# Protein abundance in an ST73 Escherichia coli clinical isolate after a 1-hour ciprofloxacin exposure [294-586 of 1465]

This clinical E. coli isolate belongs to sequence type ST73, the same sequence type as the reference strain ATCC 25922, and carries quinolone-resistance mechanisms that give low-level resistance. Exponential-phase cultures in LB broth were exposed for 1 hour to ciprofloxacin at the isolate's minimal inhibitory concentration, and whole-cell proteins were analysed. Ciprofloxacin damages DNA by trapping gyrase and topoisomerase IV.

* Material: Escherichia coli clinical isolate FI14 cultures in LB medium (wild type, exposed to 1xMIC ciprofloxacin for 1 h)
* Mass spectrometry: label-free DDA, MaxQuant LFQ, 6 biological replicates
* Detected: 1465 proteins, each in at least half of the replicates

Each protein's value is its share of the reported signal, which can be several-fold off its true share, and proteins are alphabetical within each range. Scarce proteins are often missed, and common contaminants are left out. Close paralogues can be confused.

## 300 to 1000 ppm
gene_name,protein_name
accD,"Acetyl-CoA carboxylase, carboxyltransferase subunit beta"
ansB,L-asparaginase 2
arcA,Two-component system response regulator ArcA
aroK,Shikimate kinase AroK
bamB,Outer membrane protein assembly factor BamB
cptA,Phosphoethanolamine transferase CptA
crp,cAMP-activated global transcriptional regulator CRP
dapA,4-hydroxy-tetrahydrodipicolinate synthase
dcrB,Phage sensitivity protein DcrB
degP,Serine endoprotease DegP
deoC,Deoxyribose-phosphate aldolase
dnaJ,Molecular chaperone DnaJ
dnaN,DNA polymerase III subunit beta
dsbA,Thiol:disulfide interchange protein DsbA
fabZ,3-hydroxyacyl-ACP dehydratase FabZ
FAZ83_00715,Aspartate-semialdehyde dehydrogenase
FAZ83_01445,Fused PTS fructose transporter subunit IIA/HPr protein
FAZ83_01960,YebC/PmpR family DNA-binding transcriptional regulator
FAZ83_02135,Carboxy terminal-processing peptidase
FAZ83_02390,MltA-interacting protein
FAZ83_02920,Major outer membrane lipoprotein
FAZ83_03200,Adenosine deaminase
FAZ83_04735,
FAZ83_04960,DUF1043 family protein
FAZ83_06020,Oxidative stress defense protein
FAZ83_06795,Carbonate dehydratase
FAZ83_06805,Glucose/quinate/shikimate family membrane-bound PQQ-dependent dehydrogenase
FAZ83_07530,Thioredoxin-dependent thiol peroxidase
FAZ83_08455,Xanthine phosphoribosyltransferase
FAZ83_08960,S-(Hydroxymethyl)glutathione dehydrogenase
FAZ83_09270,Glycerol-3-phosphate 1-O-acyltransferase
FAZ83_09655,Class I fumarate hydratase
FAZ83_10045,DUF493 family protein
FAZ83_11005,RNA-binding transcriptional accessory protein
FAZ83_11045,Hsp33 family molecular chaperone HslO
FAZ83_11780,Bifunctional glyoxylate/hydroxypyruvate reductase B
FAZ83_11785,DUF3053 domain-containing protein
FAZ83_12400,(D)CMP kinase
FAZ83_14110,NAD-dependent malic enzyme
FAZ83_15400,ABC-F family ATPase
FAZ83_15990,Class 1 fructose-bisphosphatase
FAZ83_16750,Uncharacterized protein
FAZ83_16925,Adenine phosphoribosyltransferase
FAZ83_19355,Ribonuclease PH
FAZ83_19360,YicC family protein
FAZ83_20435,Phosphoenolpyruvate carboxylase
FAZ83_22680,NADP-dependent oxaloacetate-decarboxylating malate dehydrogenase
FAZ83_23150,Peptide deformylase
FAZ83_23520,Rhodanese-like domain-containing protein
FAZ83_24085,Nitrate reductase subunit alpha
FAZ83_25580,Nucleoside-specific channel-forming protein Tsx
fecA,Fe(3+) dicitrate transport protein FecA
ftsY,Signal recognition particle-docking protein FtsY
fur,Ferric iron uptake transcriptional regulator
galF,UTP--glucose-1-phosphate uridylyltransferase GalF
gldA,"Bifunctional L-1,2-propanediol dehydrogenase/glycerol dehydrogenase"
glpQ,Glycerophosphodiester phosphodiesterase
gorA,Glutathione-disulfide reductase
gshB,Glutathione synthase
helD,DNA helicase IV
hemB,Porphobilinogen synthase
hflK,FtsH protease activity modulator HflK
hslV,ATP-dependent protease subunit HslV
ihfA,Integration host factor subunit alpha
ihfB,Integration host factor subunit beta
iscR,Fe-S cluster assembly transcriptional regulator IscR
ldhA,D-lactate dehydrogenase
lolA,Outer membrane lipoprotein chaperone LolA
lptD,LPS assembly protein LptD
maoP,Macrodomain Ori organization protein MaoP
mdoG,Glucans biosynthesis protein MdoG
menB,"1,4-dihydroxy-2-naphthoyl-CoA synthase"
metE,5-methyltetrahydropteroyltriglutamate--homocysteine S-methyltransferase
nfsB,Oxygen-insensitive NAD(P)H nitroreductase
nusB,Transcription antitermination factor NusB
ompC,Porin OmpC
pal,Peptidoglycan-associated lipoprotein Pal
pepA,Leucyl aminopeptidase
pepQ,Xaa-Pro dipeptidase
pmbA,Metalloprotease PmbA
pntA,Re/Si-specific NAD(P)(+) transhydrogenase subunit alpha
ppiB,Peptidylprolyl isomerase B
ppsA,Phosphoenolpyruvate synthase
prfC,Peptide chain release factor 3
ptsG,PTS glucose transporter subunit IIBC
pyrH,UMP kinase
rbfA,30S ribosome-binding factor RbfA
rbsB,Ribose ABC transporter substrate-binding protein RbsB
rcsB,Transcriptional regulator RcsB
ribF,Bifunctional riboflavin kinase/FAD synthetase
rpiA,Ribose-5-phosphate isomerase RpiA
rpsQ,30S ribosomal protein S17
sdhA,Succinate dehydrogenase flavoprotein subunit
secY,Preprotein translocase subunit SecY
serC,3-phosphoserine/phosphohydroxythreonine transaminase
slyB,Outer membrane lipoprotein SlyB
srmB,ATP-dependent RNA helicase SrmB
stpA,DNA-binding protein StpA
sucD,Succinate--CoA ligase subunit alpha
surA,Peptidylprolyl isomerase SurA
tdcE,2-ketobutyrate formate-lyase/pyruvate formate-lyase
tgt,tRNA guanosine(34) transglycosylase Tgt
thiI,tRNA 4-thiouridine(8) synthase ThiI
topA,Type I DNA topoisomerase
treC,"Alpha,alpha-phosphotrehalase"
trmG,Bifunctional tRNA (Adenosine(37)-C2)-methyltransferase TrmG/ribosomal RNA large subunit methyltransferase RlmN
ubiE,"Bifunctional demethylmenaquinone methyltransferase/2-methoxy-6-polyprenyl-1,4-benzoquinol methylase UbiE"
yebG,DNA damage-inducible protein YebG
yedQ,Cellulose biosynthesis regulator YedQ
yihI,Der GTPase-activating protein YihI

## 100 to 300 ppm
gene_name,protein
apbC,Iron-sulfur cluster carrier protein ApbC
arnA,Bifunctional UDP-4-amino-4-deoxy-L-arabinose formyltransferase/UDP-glucuronic acid oxidase ArnA
aroA,3-phosphoshikimate 1-carboxyvinyltransferase
aroB,3-dehydroquinate synthase
arsC,Arsenate reductase (Glutaredoxin)
asd,Aspartate-semialdehyde dehydrogenase
atpB,F0F1 ATP synthase subunit A
bamD,Outer membrane protein assembly factor BamD
betB,Betaine-aldehyde dehydrogenase
bglX,Beta-glucosidase BglX
carB,Carbamoyl-phosphate synthase large subunit
cdd,Cytidine deaminase
cnoX,Chaperedoxin
coaBC,Bifunctional phosphopantothenoylcysteine decarboxylase/phosphopantothenate--cysteine ligase CoaBC
cpxR,Envelope stress response regulator transcription factor CpxR
cspG,Cold shock protein CspG
deoA,Thymidine phosphorylase
dinI,DNA damage-inducible protein I
dnaA,Chromosomal replication initiator protein DnaA
eco,Serine protease inhibitor ecotin
elbB,Isoprenoid biosynthesis glyoxalase ElbB
era,
erpA,Iron-sulfur cluster insertion protein ErpA
fadD,Long-chain-fatty-acid--CoA ligase FadD
fadL,Long-chain fatty acid transporter FadL
FAZ83_00840,YfbU family protein
FAZ83_00875,NADH-quinone oxidoreductase subunit B
FAZ83_02195,PTS mannose transporter subunit IID
FAZ83_02400,D-hexose-6-phosphate mutarotase
FAZ83_02475,NAD(P)H nitroreductase
FAZ83_04395,Enamine/imine deaminase
FAZ83_05260,L-serine ammonia-lyase
FAZ83_05910,6-phospho-beta-glucosidase
FAZ83_06705,RNA polymerase-binding transcription factor DksA
FAZ83_06800,Hypoxanthine phosphoribosyltransferase
FAZ83_07400,Molybdopterin adenylyltransferase
FAZ83_07960,Tetratricopeptide repeat protein
FAZ83_08310,tRNA/rRNA methyltransferase
FAZ83_09050,D-alanine--D-alanine ligase A
FAZ83_09830,Succinate dehydrogenase/fumarate reductase iron-sulfur subunit
FAZ83_09940,PhoH family protein
FAZ83_10835,Oxidoreductase
FAZ83_10915,Glycerol-3-phosphate dehydrogenase
FAZ83_11120,Ribulose-phosphate 3-epimerase
FAZ83_11125,Phosphoglycolate phosphatase
FAZ83_11195,Nitrite reductase large subunit
FAZ83_11610,Insulinase family protein
FAZ83_11775,OmpA family lipoprotein
FAZ83_12045,AppA family phytase/histidine-type acid phosphatase
FAZ83_12205,ABC transporter ATP-binding protein
FAZ83_12380,Lipid A export ATP-binding/permease MsbA
FAZ83_13370,Sugar-phosphatase
FAZ83_14195,Peptidylprolyl isomerase C
FAZ83_14250,UDP-N-acetylglucosamine 2-epimerase (Non-hydrolyzing)
FAZ83_14545,NAD(P)H-flavin reductase
FAZ83_15160,Arginine ABC transporter substrate-binding protein
FAZ83_16000,Ribosome-associated protein
FAZ83_16065,2-iminobutanoate/2-iminopropanoate deaminase
FAZ83_16505,U32 family peptidase
FAZ83_16735,Cytochrome o ubiquinol oxidase subunit I
FAZ83_16965,Inosine/guanosine kinase
FAZ83_17400,UDP-glucose 6-dehydrogenase
FAZ83_18325,Flagellin
FAZ83_19340,dUTP diphosphatase
FAZ83_19950,Transcription-repair coupling factor
FAZ83_20160,DUF2498 family protein
FAZ83_20520,Bifunctional aspartate kinase/homoserine dehydrogenase II
FAZ83_21130,Putative acyl-CoA thioester hydrolase
FAZ83_21505,Ribonuclease R
FAZ83_21835,YihA family ribosome biogenesis GTP-binding protein
FAZ83_22770,Class I SAM-dependent methyltransferase
FAZ83_23155,Methionyl-tRNA formyltransferase
FAZ83_23450,YncE family protein
FAZ83_24275,PTS mannitol transporter subunit IICBA
FAZ83_24295,YibL family ribosome-associated protein
FAZ83_25510,DUF1040 family protein
fdhE,Formate dehydrogenase accessory protein FdhE
fnr,Fumarate/nitrate reduction transcriptional regulator Fnr
folE,GTP cyclohydrolase I FolE
frdA,Fumarate reductase (Quinol) flavoprotein subunit
fruA,PTS fructose transporter subunit IIBC
fruK,1-phosphofructokinase
ftsA,Cell division protein FtsA
galM,Galactose-1-epimerase
gcvP,Aminomethyl-transferring glycine dehydrogenase
glpK,Glycerol kinase GlpK
glpX,Class II fructose-bisphosphatase
gltA,Citrate (Si)-synthase
grxC,Glutaredoxin 3
gshA,Glutamate--cysteine ligase
guaC,GMP reductase
hemE,Uroporphyrinogen decarboxylase
hemX,Uroporphyrinogen-III C-methyltransferase
hflX,
hisJ,Histidine ABC transporter substrate-binding protein HisJ
hmpA,NO-inducible flavohemoprotein
iscU,Fe-S cluster assembly scaffold IscU
ispG,Flavodoxin-dependent (E)-4-hydroxy-3-methylbut-2-enyl-diphosphate synthase
kdsB,3-deoxy-manno-octulosonate cytidylyltransferase
lepB,Signal peptidase I
lpcA,D-sedoheptulose 7-phosphate isomerase
lpxA,Acyl-ACP--UDP-N-acetylglucosamine O-acyltransferase
malM,Maltose operon protein MalM
manA,Mannose-6-phosphate isomerase
map,Type I methionyl aminopeptidase
metN,Methionine ABC transporter ATP-binding protein MetN
mglB,Galactose/glucose ABC transporter substrate-binding protein MglB
mgtA,Magnesium-translocating P-type ATPase
mioC,FMN-binding protein MioC
mlaC,Phospholipid-binding protein MlaC
mlaD,Outer membrane lipid asymmetry maintenance protein MlaD
mnmE,tRNA uridine-5-carboxymethylaminomethyl(34) synthesis GTPase MnmE
modA,Molybdate ABC transporter substrate-binding protein
moeA,Molybdopterin molybdotransferase MoeA
mpl,UDP-N-acetylmuramate:L-alanyl-gamma-D-glutamyl-meso-diaminopimelate ligase
mrcB,Bifunctional glycosyl transferase/transpeptidase
mscS,Small-conductance mechanosensitive channel MscS
mtlD,Mannitol-1-phosphate 5-dehydrogenase
murE,"UDP-N-acetylmuramoyl-L-alanyl-D-glutamate--2,6-diaminopimelate ligase"
mutS,DNA mismatch repair protein MutS
nadE,Ammonia-dependent NAD(+) synthetase
nagD,Ribonucleotide monophosphatase NagD
narL,Two-component system response regulator NarL
nemA,N-ethylmaleimide reductase
ompR,Two-component system response regulator OmpR
panB,3-methyl-2-oxobutanoate hydroxymethyltransferase
parC,DNA topoisomerase IV subunit A
pdxB,4-phosphoerythronate dehydrogenase PdxB
pepP,Xaa-Pro aminopeptidase
plaP,Putrescine/proton symporter PlaP
ppiA,Peptidylprolyl isomerase A
prfB,Peptide chain release factor 2
priS,Hydroxylamine reductase
prmB,50S ribosomal protein L3 N(5)-glutamine methyltransferase
proC,Pyrroline-5-carboxylate reductase
proX,Glycine betaine/L-proline ABC transporter substrate-binding protein ProX
psd,Phosphatidylserine decarboxylase
pspA,Phage shock protein PspA
pstS,Phosphate ABC transporter substrate-binding protein PstS
pyrE,Orotate phosphoribosyltransferase
pyrF,Orotidine-5-phosphate decarboxylase
queA,tRNA preQ1(34) S-adenosylmethionine ribosyltransferase-isomerase QueA
rdgC,Recombination-associated protein RdgC
rffA,"dTDP-4-amino-4,6-dideoxygalactose transaminase"
rhlE,ATP-dependent RNA helicase RhlE
rimM,Ribosome maturation factor RimM
rimO,30S ribosomal protein S12 methylthiotransferase RimO
rimP,Ribosome maturation factor RimP
rlmI,23S rRNA (Cytosine(1962)-C(5))-methyltransferase RlmI
rlmKL,Bifunctional 23S rRNA (Guanine(2069)-N(7))-methyltransferase RlmK/23S rRNA (Guanine(2445)-N(2))-methyltransferase RlmL
rluB,23S rRNA pseudouridine(2605) synthase RluB
rluD,23S rRNA pseudouridine(1911/1915/1917) synthase RluD
rluE,23S rRNA pseudouridine(2457) synthase RluE
rnb,Exoribonuclease II
rodZ,Cytoskeleton protein RodZ
rsfS,Ribosome silencing factor
rsmC,16S rRNA (Guanine(1207)-N(2))-methyltransferase RsmC
rsmG,16S rRNA (Guanine(527)-N(7))-methyltransferase RsmG
sdaA,L-serine ammonia-lyase
selD,"Selenide, water dikinase SelD"
speD,Adenosylmethionine decarboxylase
speE,Polyamine aminopropyltransferase
sppA,Signal peptide peptidase SppA
thyA,Thymidylate synthase
treB,PTS trehalose transporter subunit IIBC
trmA,tRNA (Uridine(54)-C5)-methyltransferase TrmA
trmB,tRNA (Guanosine(46)-N7)-methyltransferase TrmB
trmJ,tRNA (Cytosine(32)/uridine(32)-2-O)-methyltransferase TrmJ
uspA,Universal stress protein UspA
uspG,Universal stress protein UspG
uvrD,DNA helicase II
wzzB,LPS O-antigen chain length determinant protein WzzB
wzzE,ECA polysaccharide chain length modulation protein
xthA,Exodeoxyribonuclease III
yaaA,Peroxide stress protein YaaA
ydfG,Bifunctional NADP-dependent 3-hydroxy acid dehydrogenase/3-hydroxypropionate dehydrogenase YdfG
yegD,Molecular chaperone
yeiP,Elongation factor P-like protein YeiP
yejK,Nucleoid-associated protein YejK
yfcD,NUDIX hydrolase YfcD
yfeX,Porphyrinogen peroxidase
ygfZ,tRNA-modifying protein YgfZ
yraP,Divisome-associated lipoprotein YraP